## CHLRE_12g512300v5 (Lipoxygenase), Chlamydomonas reinhardtii

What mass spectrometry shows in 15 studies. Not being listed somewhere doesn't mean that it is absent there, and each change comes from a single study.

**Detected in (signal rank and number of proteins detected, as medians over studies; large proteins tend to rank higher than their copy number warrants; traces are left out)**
- cultured cells [rank 220 of 2700 (11 studies, middle half 84 to 720)]

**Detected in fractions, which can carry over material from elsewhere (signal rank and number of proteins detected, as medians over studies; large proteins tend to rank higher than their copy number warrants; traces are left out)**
- cultured cells, thylakoid membranes [rank 95 of 1300 (1 study)]
- cultured cells, thylakoids [rank 180 of 2200 (1 study)]

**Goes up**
- Chlamydomonas reinhardtii CC-125 cells grown photoautotrophically in HSM medium under low light | phot mutant vs wild type | quantified only in phot mutant (n=3)

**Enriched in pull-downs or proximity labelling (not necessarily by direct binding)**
- streptavidin pull-downs of biotinylated proteins from membrane extracts of Chlamydomonas reinhardtii UVM4 cells | VIPP1-TurboID pull-down vs mCherry-TurboID, both after 2 mM H2O2 for 4 h, in vitro labeled membranes | 2.9x (n=3)